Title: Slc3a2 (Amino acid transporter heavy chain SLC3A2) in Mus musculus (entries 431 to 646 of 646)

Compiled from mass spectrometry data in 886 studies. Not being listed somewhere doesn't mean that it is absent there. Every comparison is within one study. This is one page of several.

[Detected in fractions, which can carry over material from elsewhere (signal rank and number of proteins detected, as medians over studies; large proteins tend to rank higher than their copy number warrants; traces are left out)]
frontal cortex, synaptosomes [no. 360 of 3000 (1 study)]
cancer-associated fibroblasts, culture medium [no. 380 of 3400 (1 study)]
brain endothelial cells, extracellular vesicles [no. 480 of 4900 (1 study)]
8661 pancreatic cancer cells, culture medium [no. 350 of 2600 (1 study)]
MIN6 cells, extracellular vesicles [no. 220 of 1100 (1 study)]
primary myoblasts, cytoplasm [no. 440 of 3800 (1 study)]
blood serum, glycoprotein enrichment [no. 170 of 600 (1 study)]
iKras PDAC cells, RNA-bound proteins (OOPS interface) [no. 330 of 2200 (1 study)]
pancreas, soluble fraction [no. 460 of 4000 (1 study)]
embryonic fibroblasts, chromatin gradient fraction 2 [no. 320 of 1900 (1 study)]
reprogrammed hepatocytes, culture medium [no. 310 of 1700 (1 study)]
bone marrow c-Kit+ cells, culture medium [no. 250 of 1000 (1 study)]
stem cells, chromatin [no. 500 of 4300 (1 study)]
embryonic fibroblasts, chromatin gradient fraction 4 [no. 340 of 1900 (1 study)]
kidney tubular epithelial cells, mitochondria [no. 300 of 1400 (1 study)]
lung, integral membranes [no. 380 of 2200 (1 study)]
neocortex, 80S ribosomes [no. 400 of 2200 (1 study)]
primary hepatocytes, insoluble fraction [no. 400 of 2200 (1 study)]
sciatic nerve, myelin [no. 270 of 1000 (1 study)]
bone marrow-derived dendritic cells, phagosomes [no. 410 of 2300 (1 study)]
skeletal muscle, integral membranes [no. 290 of 1100 (1 study)]
tail tendon, soluble fraction [no. 440 of 2600 (1 study)]
gonadal white adipocytes, culture medium [no. 730 of 6900 (1 study)]
urinary bladder, integral membranes [no. 380 of 1800 (1 study)]
embryonic stem cells, nuclear extract [no. 510 of 3200 (2 studies, 310 to 720)]
cerebral cortex, cytosol [no. 830 of 8200 (1 study)]
spinal cord, insoluble fraction [no. 570 of 3800 (1 study)]
dental epithelium, nucleus [no. 420 of 2000 (1 study)]
retina photoreceptor segments, photoreceptor segments [no. 520 of 3000 (1 study)]
pancreas, extracellular matrix-enriched fraction [no. 340 of 1200 (1 study)]
embryonic stem cells, cytosol [no. 560 of 3300 (1 study)]
MC38 cells, culture medium [no. 460 of 1800 (1 study)]
hippocampus, cytosol [no. 970 of 7800 (1 study)]
9091 pancreatic cancer cells, culture medium [no. 620 of 2700 (1 study)]
C2C12 cells, cytoplasm [no. 990 of 6900 (1 study)]
pluripotent stem cells, chromatin [no. 970 of 5600 (1 study)]
astrocytes, culture medium [no. 850 of 3400 (1 study)]
primary hepatocytes, culture medium [no. 780 of 2900 (1 study)]
iKras PDAC cells, OOPS organic phase [no. 780 of 2800 (1 study)]
embryonic stem cells, nucleus [no. 1200 of 5400 (2 studies, 1100 to 1200)]
small intestinal epithelial cells, cytosol [no. 1200 of 4900 (1 study)]
gastrocnemius muscle, soluble fraction [no. 1200 of 4300 (1 study)]
kidney, nuclear extract [no. 2000 of 7200 (1 study)]
bone marrow, cytoplasm [no. 2100 of 7300 (1 study)]

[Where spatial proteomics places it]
plasma membrane [cortical neurons, liver, E14TG2a cells]

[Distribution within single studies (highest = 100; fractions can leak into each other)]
right atrium 100, left atrium 68, right ventricle 31, left ventricle 31
mesangial cells 100, glomerular endothelial cells 39, podocytes 27
cerebellum 100, telencephalon 84, kidney 66, spleen 47, down to heart 29
brain 100, kidney 45, liver 14
intestinal villus 100, intestinal crypt (Paneth cell-enriched) 28, intestinal smooth muscle 10
kidney 100, lung 13, thymus 7, spleen 4
cultured microglia 100, BV-2 cells 34, microglia 30
brain 100, kidney 56, liver 16
brain 100, kidney 44, small intestine 40, spleen 34, down to heart 5
dorsal spinal cord 100, sciatic nerve 35, dorsal root ganglion 28, paw skin 16
fractions of neural stem cells: nucleus 100, whole 42, cytosol 26
fractions of 4T1 cells: motile vesicles 100, 2800 g pellet 36, large extracellular vesicles 34, blebbisomes 28, down to small extracellular vesicles 18

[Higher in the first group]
high-fat diet vs normal chow diet, in aorta arch of adult male Ldlr-/- mice: 1.5x (n=5)
LmnaG609G/G609G progeria (Mmp13+/+) vs wild type, in aortic arch of 10-week-old mice (formalin-fixed, paraffin-embedded): 2x (n=5)
LPS + IL-4 stimulation vs naive, in primary B cells from mouse lymph nodes, activated in culture: 12x (n=3)
MYCi361 vs untreated, both activated, in primary B cells from mouse lymph nodes: 2.2x (n=3)
activated vs naive, in primary B cells from mouse lymph nodes: 8.7x (n=3)
LPS and IL-4 (24 h) vs naive, in CD19+ B cells sorted from lymph nodes of adult C57BL/6 mice: 5.9x (n=3)
TLR9 ligand added vs none, in wild-type B cells stimulated with anti-IgM and anti-CD40, in splenic CD23+ B cells from mice, purified and stimulated in vitro: 1.6x (n=4)
TLR9 ligand added vs none, in Rock1 knockout B cells stimulated with anti-IgM and anti-CD40, in splenic CD23+ B cells from mice, purified and stimulated in vitro: 1.5x (n=4)
anti-CD40 (40 h) vs naive, in B cells purified from lymph nodes of adult C57BL/6 mice: 3.4x (n=3)
anti-CD40 + IL-4 (40 h) vs naive, in B cells purified from lymph nodes of adult C57BL/6 mice: 5.2x (n=3)
anti-IgM (40 h) vs naive, in B cells purified from lymph nodes of adult C57BL/6 mice: 5.5x (n=3)
anti-IgM + anti-CD40 (40 h) vs naive, in B cells purified from lymph nodes of adult C57BL/6 mice: 5.9x (n=3); this study has 2 more such comparisons
LPS (24 h) vs untreated, wild type, in bone marrow-derived macrophages from mice: 1.8x (n=3)
4 weeks vs 1 week of age, in brain of C57BL/6J mice: 1.8x (n=9)
sorafenib vs DMSO, in C2C12 mouse myotubes: 2.4x (n=3)
24 h anti-CD3/CD28 activation vs resting, wild type, in naive CD4 T cells sorted from lymph nodes of mice: 13x (n=3)
CD3/CD28 stimulation for 48 h vs not stimulated, Foxk1 knockout, in CD8+ T cells from wild-type mice: 3.8x (n=4)
wild-type C. rodentium-attached cells (6 dpi) vs uninfected, in EpCAM+ colonic epithelial cells sorted from distal colon of C57BL/6 mice: 1.4x (n=3)
CRM12 C. rodentium-attached cells (6 dpi) vs uninfected, in EpCAM+ colonic epithelial cells sorted from distal colon of C57BL/6 mice: 1.4x (n=3)
EGF + bFGF vs bFGF alone (10-day culture), in astrocytes cultured from postnatal cerebral cortex of C57BL/6J mice: 1.7x (n=4)
Usp30 knockout vs wild type, IL-2 maintained, in in vitro activated cytotoxic T lymphocytes from mouse, maintained in IL-2: 1.5x (n=4)
CYLD-deficient vs wild-type, day 3 of reprogramming, in mouse embryonic fibroblasts and early iPSC colonies during reprogramming with Yamanaka factors: 1.7x (n=3)
CYLD-deficient vs wild-type, day 4 of reprogramming, in mouse embryonic fibroblasts and early iPSC colonies during reprogramming with Yamanaka factors: 1.9x (n=3)
day 3 vs day 0 of reprogramming, wild-type, in mouse embryonic fibroblasts and early iPSC colonies during reprogramming with Yamanaka factors: 1.6x (n=3)
day 3 vs day 0 of reprogramming, CYLD-deficient, in mouse embryonic fibroblasts and early iPSC colonies during reprogramming with Yamanaka factors: 1.7x (n=3)
Dmxl1 and Dmxl2 double knockout vs control sgRNA, in conditioned Opti-MEM medium (secretome) of doxycycline-induced Cas9 mouse embryonic fibroblasts: 3.7x (n=5)
48 h of epiblast-like cell induction vs untreated, in mouse embryonic stem cells (E14TG2a) differentiated towards epiblast-like cells: 1.6x (n=4)
72 h of epiblast-like cell induction vs untreated, in mouse embryonic stem cells (E14TG2a) differentiated towards epiblast-like cells: 2.2x (n=4)
epiblast-like stem cells (72 h) vs 2iL ground state, in mouse E14Tg2a embryonic stem cells: 1.8x (n=3)
2iL to serum/LIF for 1 day vs 2iL, in mouse E14Tg2a embryonic stem cells: 1.6x (n=3)
2iL to serum/LIF for 3 days vs 2iL, in mouse E14Tg2a embryonic stem cells: 1.5x (n=3)
2iL to serum/LIF for 7 days vs 2iL, in mouse E14Tg2a embryonic stem cells: 1.6x (n=3)
CHIR99021 only (PD0325901 withdrawn) for 3 days vs 2iL, in mouse E14Tg2a embryonic stem cells: 1.6x (n=3)
Elp3 knockout vs control, both DMSO, in mouse EPP2 pancreatic cancer cells with doxycycline-induced Cas9: 1.8x (n=5)
Ctu1 knockout vs control, both with 50 nM rapamycin, in mouse EPP2 pancreatic cancer cells with doxycycline-induced Cas9: 1.6x (n=5)
Elp3 knockout vs control, both with 50 nM rapamycin, in mouse EPP2 pancreatic cancer cells with doxycycline-induced Cas9: 1.9x (n=5)
muscle-specific Taz knockout vs wild type, both on high-fat control diet, in gastrocnemius muscle of adult male mice: 1.7x (n=5)
heterozygous Chchd10 mutant knock-in vs wild type, in heart tissue of mice: 1.6x (n=4)
cardiac-specific Cox10 knockout vs wild type, in heart of young mice: 1.4x (n=5)
Barth syndrome model vs wild type, both given solvent, in heart tissue of mice: 25x (n=3)
AAV wild-type Rbm20 vs PBS, in wild-type mice, in hearts of mice: 1.4x (n=4)
Rbm20-R636Q homozygous (DCM) vs wild type, both given PBS, in hearts of mice: 1.6x (n=4)
Rbm20 R636Q knock-in vs wild type, in NP-40 soluble fraction of left ventricles of 14-17 week old mice: 1.5x (n=6)
cardiomyocyte Rhot1/2 knockout vs control, at 1 day of age, in left ventricular heart tissue of mice with cardiomyocyte-selective Rhot1/2 deletion or controls: 2x (n=6)
cardiomyocyte Rhot1/2 knockout vs control, at 4 weeks of age, in left ventricular heart tissue of mice with cardiomyocyte-selective Rhot1/2 deletion or controls: 1.3x (n=6)
6-AN/Cys@ZIF-8 (24 h) vs untreated, in mouse Hepa1-6 hepatoma cells: 2.6x (n=4)
hypoxia (10% O2) 24 h vs normoxia, in mouse HL-1 cardiomyocyte cells: 2.3x (n=3)
LPS (24 h) vs untreated, in wild type cells, in immortalized adult-derived mouse microglial (IMG) cells: 1.8x (n=3)
LPS (24 h) vs untreated, in Kdm5b knockout cells, in immortalized adult-derived mouse microglial (IMG) cells: 1.7x (n=3)
LPS (24 h) vs untreated, in immortalized mouse macrophages (wild type): 2.1x (n=3)
LPS (24 h) vs untreated, in MARCKS knockout cells, in immortalized mouse macrophages with CRISPR MARCKS knockout: 2x (n=3)
Mycobacterium tuberculosis infection (MOI 5, 24 h) vs uninfected, in J774.2 mouse macrophage cells: 1.7x (n=3)
4 weeks vs 1 week of age, in kidney of C57BL/6J mice: 2.2x (n=10)
Slc33a1 knockout with empty vector vs Slc33a1 cDNA add-back, in Slc33a1 knockout KPK mouse lung cancer cells: 1.5x (n=3)
AML1-ETO-driven vs MLL-AF9-driven leukemia, in leukemia stem cell-enriched GFP+Kit+ bone marrow cells from mice transplanted with LSK cells transduced with an oncogene: 2x (n=4)
CDAHFD vs regular chow, in liver of mice: 1.5x (n=6)
CCl4 vs olive oil control, in liver of male C57BL/6 mice: 1.9x (n=3)
hepatocyte Tsc1 knockout with RagA GTP vs wild type, in livers of adult female mice after 24 h fasting: 1.3x (n=4)
advanced NASH (fibrotic) vs normal, in liver of mice: 1.6x (n=8)
liver-specific Lonp1 knockout vs wild type, in liver of mice: 2.4x (n=3)
long-acting glucagon analogue vs vehicle, chow diet, in liver of mice: 1.7x (n=4)
fast food-mimicking diet vs low-fat diet, both at 22 °C for 24 weeks, in liver of adult male mice: 1.5x (n=6)
LPS (100 ng/ml, 24 h) vs untrained, in macrophages differentiated in culture from mouse Hoxb8 progenitors with M-CSF: 1.9x (n=4)
poly(I:C) (10 µg/ml, 24 h) vs untrained, in macrophages differentiated in culture from mouse Hoxb8 progenitors with M-CSF: 1.6x (n=4)
IL-4 vs untreated, in cultured primary mouse mast cells: 1.6x (n=4)
IgE and IL-4 vs untreated, in cultured primary mouse mast cells: 1.9x (n=4)
day 21 vs day 7 of osteogenic differentiation, in matrix vesicles isolated from extracellular matrix of MC3T3-E1 mouse osteoblast cultures: 1.4x (n=3)
osmotic stress (sucrose 450 mosm/L, 24 h) vs control medium, both mock transfected, in mouse embryonic fibroblast (MEF) cells: 1.7x (n=5)
24 h activation with anti-CD3/CD28 vs resting, young mice, in naive CD4+ T cells purified from spleens of mice: 5.4x (n=3)
valinomycin vs vehicle, in mouse NIH-3T3 fibroblasts: 2.1x (n=3)
postnatal day 10 vs day 5, in oocytes isolated from mouse ovaries: 1.7x (n=6)
postnatal day 15 vs day 10, in oocytes isolated from mouse ovaries: 3.3x (n=6)
24 h 2D culture of primary hepatocytes vs whole liver, in primary hepatocytes isolated from liver of adult male C57BL/6NTac mice and 2D-cultured vs liver of adult male C57BL/6NTac mice: 4.5x (n=8)
DMXAA (4 h) vs DMSO, in serum-free conditioned medium of mouse RAW264.7 macrophage cells: 3.1x (n=3)
IFN-γ activation vs resting, in phagosomes isolated from RAW264.7 mouse macrophages: 2.9x (n=3)
Mycobacterium abscessus infection vs uninfected, in microvesicles isolated from culture medium of mouse RAW 264.7 macrophages: 2.1x (n=3)
AdipoR1 knockout vs wild type, in neural retina of mice: 1.6x (n=6)
Pkp2 conditional knockout vs control, in right ventricle of mice: 1.4x (n=5)
corneal abrasion (18 h) vs basal, in Pax6+/+ mice, in tears of adult male mice: 2.7x (n=5)

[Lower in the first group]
low-quality vs standard-quality feeder layer, medium at 6 h, in conditioned medium of lethally irradiated mouse 3T3-J2 fibroblast feeder cells: 2.6x (n=3)
trametinib plus nintedanib (3 days) vs untreated, in secreted proteins in concentrated culture supernatant of mouse 9091 pancreatic cancer cells: 4.7x (n=3)
trametinib plus nintedanib (7 days) vs untreated, in secreted proteins in concentrated culture supernatant of mouse 9091 pancreatic cancer cells: 4.4x (n=3)
FOXO inhibitor vs none, both with L-carnitine under mTOR inhibitor for 5 days, in single pre-implantation mouse embryos: 1.8x (n=5)
12 days after Trypanosoma brucei brucei infection vs before infection, in haptoglobin-knockout mice, in blood plasma of haptoglobin-knockout mice: 1.6x (n=3)
50 nM rapamycin (40 h) vs DMSO in control cells, in mouse EPP2 pancreatic cancer cells with doxycycline-induced Cas9: 1.7x (n=5)
medium from Atg7 knockout adipocytes vs medium from wild type adipocytes, both on high-fat diet, in medium conditioned for 24 h by gonadal white adipose tissue adipocytes from high-fat-diet-fed mice: 1.8x (n=4)
unilateral ureteral obstruction vs sham operation, in kidney of adult mice: 5.6x (n=5)
liver-specific Uox knockout vs control, in kidney of mice with hepatocyte-specific Uox deletion and control mice: 1.7x (n=6)
postnatal day 30 vs postnatal day 1, wild type, in whole lenses of postnatal day 30 C57BL/6J mice vs whole lenses of postnatal day 1 C57BL/6J mice: 1.7x (n=3)
DEN-induced tumor vs saline-treated liver, in mitochondria isolated from liver of adult C3H/HeJ mice: 1.8x (n=8)
DEN-induced tumor vs nontumor tissue of DEN-treated mice, in mitochondria isolated from liver of adult C3H/HeJ mice: 1.6x (n=9)
NPLC0393 vs no NPLC0393, both with CCl4, in liver of male C57BL/6 mice: 1.6x (n=3)
4 weeks vs 1 week of age, in liver of C57BL/6J mice: 1.7x (n=10)
lanifibranor (30 mg/kg, 21 days) vs vehicle, in liver of female Lal-/- (lysosomal acid lipase-deficient) mice: 1.7x (n=4)
450 mOsm/l medium vs 350 mOsm/l control, both at 37 °C, in quiescent primary lung fibroblasts from mice, grown to confluence in culture: 1.8x (n=2)
GCN2iB vs DMSO, in normal arginine medium, in mouse MBEC4 brain microvascular endothelial cells: 1.8x (n=3)
GCN2iB vs DMSO, in low arginine medium, in mouse MBEC4 brain microvascular endothelial cells: 1.8x (n=3)
lean-mouse adipocyte EVs (ultracentrifugation) vs vehicle, in SILAC heavy-labelled mouse MIN6 insulinoma cells: 1.6x (n=4)
obese-mouse adipocyte EVs (ultracentrifugation) vs vehicle, in SILAC heavy-labelled mouse MIN6 insulinoma cells: 1.6x (n=4)
4F mini-oocytes (day 21) vs in vivo fully grown oocytes, in oocyte-like cells (mini-oocytes) induced in culture from mouse embryonic stem cells vs fully grown oocytes collected from ovaries of mice: 2.9x (n=3)
8F mini-oocytes (day 21) vs in vivo fully grown oocytes, in oocyte-like cells (mini-oocytes) induced in culture from mouse embryonic stem cells vs fully grown oocytes collected from ovaries of mice: 2x (n=3)
BB94 vs DMSO, in conditioned medium of cultured pancreatic cancer cells derived from KPCP mouse tumors: 2.2x (n=3)
hormone pellet (8 weeks) vs untreated, in prostate tissue of mice: 1.9x (n=7)

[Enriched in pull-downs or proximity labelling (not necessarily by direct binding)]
astrocyte TurboID endfoot pull-down vs tdTomato control pull-down, both PBS-injected, in streptavidin pull-downs of biotinylated proteins from isolated cortical blood vessels of adult mice with astrocyte-specific AAV expression: 5.1x (n=3)
astrocyte TurboID endfoot pull-down vs tdTomato control pull-down, both LPS-injected, in streptavidin pull-downs of biotinylated proteins from isolated cortical blood vessels of adult mice with astrocyte-specific AAV expression: 7.6x (n=3)
FZD4-BioID pull-down vs GFP-BioID pull-down, in streptavidin pull-downs of V5-FZD4-BioID from mouse bEnd.3 brain endothelial cells vs streptavidin pull-downs of GFP-BioID from mouse bEnd.3 brain endothelial cells: 14x (n=2)
doxycycline-induced V2 complementation vs no doxycycline, in BiCAP GFP-trap pull-downs of FAM134B1-Venus fragment complexes from C2C12 myotubes: 2.8x (n=4)
FAM134B1/FAM134B2 complex pull-down vs uninduced control, in BiCAP GFP-trap pull-downs of FAM134B1-Venus fragment complexes from C2C12 myotubes: 2.2x (n=4)
CD5-OST pull-down vs wild-type control pull-down, not stimulated, in Strep-Tactin pull-downs from short-term expanded primary CD4+ T cells of mice: 7.5x (n=3)
CD5-OST pull-down vs wild-type control pull-down, anti-CD3 and anti-CD4 stimulation for 120 s, in Strep-Tactin pull-downs from short-term expanded primary CD4+ T cells of mice: 2.8x (n=3)
CD5-OST pull-down vs wild-type control pull-down, anti-CD3 and anti-CD4 stimulation for 300 s, in Strep-Tactin pull-downs from short-term expanded primary CD4+ T cells of mice: 2.7x (n=3)
CD2-OST pull-down vs untagged wild-type control, non-stimulated, in Strep-Tactin pull-downs from primary CD4+ T cells of mice: quantified only in CD2-OST unstimulated (n=3)
lock-HRP conjugate vs unlinked lock and HRP mixture, on pMHC N4 probes, in streptavidin pull-downs of biotin-tagged proteins from OT-1 CD8+ T cells on DNA tension probe surfaces presenting pMHC N4: 4.2x (n=3)
photosensitizer compound 2 vs control compound, in cerebellum homogenates of 5-week-old mice: 4.8x (n=3)
Aldh1l1-TurboID astrocyte pull-down vs no-TurboID control pull-down, in streptavidin pull-downs from cortex of adult mice: 9.7x (n=5)
ATG7(1) pull-down vs empty vector pull-down, in anti-FLAG pull-downs from Atg7 knockout mouse embryonic fibroblasts: 2.3x (n=3)
HRP-coated E. coli phagosome labeling vs unlabeled E. coli control, in phagosome lumen proximity-labeling pull-downs from immortalized mouse bone marrow-derived macrophages: 7x (n=3)
hydroxylamine-treated vs no-hydroxylamine control, LPS-stimulated cells, in acyl-biotin exchange pull-downs from immortalized mouse bone marrow-derived macrophages: 2.9x (n=3)

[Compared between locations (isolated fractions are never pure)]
MoVes vs small EVs, in extracellular vesicles from mouse 4T1 breast cancer cells: 6.4x higher (n=3)
MoVes vs large EVs, in extracellular vesicles from mouse 4T1 breast cancer cells: 2.5x higher (n=3)
brain capillary fraction vs whole brain lysate, in Mus musculus: 4.2x higher (n=4)
isolated brain endothelial cells vs full brain tissue, in Mus musculus: 2.1x higher (n=4)
secretory progenitors and deep crypt secretory cells vs stem cells, in Mus musculus: 1.6x higher (n=3)
GFP-positive interneurons vs GFP-negative cells, both from sham mice, in Mus musculus: 2.6x lower (n=6)
GFP-positive interneurons vs GFP-negative cells, both sham, in Mus musculus: 4.6x lower (n=6)
cTECs vs mTECs, in Mus musculus: 1.3x lower (n=3)
dorsal spinal cord vs dorsal root ganglia, in Mus musculus: 3.6x higher (n=6)
crypt region (Paneth cell-enriched) vs villi, in laser-capture microdissected regions of mouse small intestine: 3.5x lower (n=3)
crypt region (Paneth cell-enriched) vs smooth muscle, in laser-capture microdissected regions of mouse small intestine: 2.9x higher (n=3)
kidney vs brain, in Mus musculus: 2.3x lower (n=2)
kidney vs brain, in Mus musculus: 1.8x lower (n=2)
kidney vs liver, ZT4, in Mus musculus nuclear extract: 12x higher (n=3)
kidney vs liver, ZT7, in Mus musculus nuclear extract: 14x higher (n=3)
kidney vs liver, ZT10, in Mus musculus nuclear extract: 8.9x higher (n=3)
left atrium vs left ventricle, in heart tissue of mice: 2x higher (n=3)
Lgr5-high cells vs Lgr5-low cells, in Mus musculus: 2x lower (n=12)
liver vs kidney, in Mus musculus: 1.9x lower (n=4)
liver vs brain, in Mus musculus: 7.4x lower (n=2)
liver vs brain, in Mus musculus: 6.4x lower (n=2)
lung vs kidney, in Mus musculus: 8.2x lower (n=3)
lung vs liver, ZT7, in Mus musculus nuclear extract: 6.9x higher (n=3)
lung vs liver, ZT10, in Mus musculus nuclear extract: 3.5x higher (n=3)
mesangial cells vs endothelial cells, in Mus musculus: 2.3x higher (n=5)
nucleus vs whole cell input, in mouse neural stem cells: 2.2x higher (n=4)
nucleus vs cytosol, in mouse neural stem cells: 3.8x higher (n=4)
sorted mast cells vs total peritoneal exudate cells, in Mus musculus: 15x higher (n=6)
outer nuclear layer vs photoreceptor segments, in control mice, in Mus musculus: 2x higher (n=6)
right atrium vs right ventricle, in heart tissue of mice: 2.9x higher (n=3)
TIS vs parental cell lysate, in Mus musculus T-cell blasts: 22x higher (n=3)
exosomes vs parental cell lysate, in Mus musculus T-cell blasts: 66x higher (n=3)
TIS vs parental cell lysate, in Mus musculus T-cell blasts: 36x higher (n=3)
exosomes vs parental cell lysate, in Mus musculus T-cell blasts: 24x higher (n=3)
CD8+ vs CD4+ T-cell blast lysate, in Mus musculus T-cell blasts: 2x higher (n=3)
tendon vs central muscle, in soleus muscle of mice, dissected into parts: 2.8x higher (n=4)
tendon vs muscle-tendon junction, in soleus muscle of mice, dissected into parts: 2.8x higher (n=4)
thymus vs spleen, in Mus musculus: 1.8x higher (n=3)

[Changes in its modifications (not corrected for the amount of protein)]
S2 phosphorylation (P10852): JAK2 V617F vs wild-type JAK2, both untreated, in mouse Ba/F3 pro-B cells expressing JAK2: 1.9x lower (n=4)
S2 phosphorylation (P10852): ruxolitinib and EPO vs EPO alone, wild-type JAK2, in mouse Ba/F3 pro-B cells expressing JAK2: 2.1x lower (n=4)
T5 phosphorylation (P10852): ruxolitinib and EPO vs EPO alone, wild-type JAK2, in mouse Ba/F3 pro-B cells expressing JAK2: quantified only in WT EPO (n=4)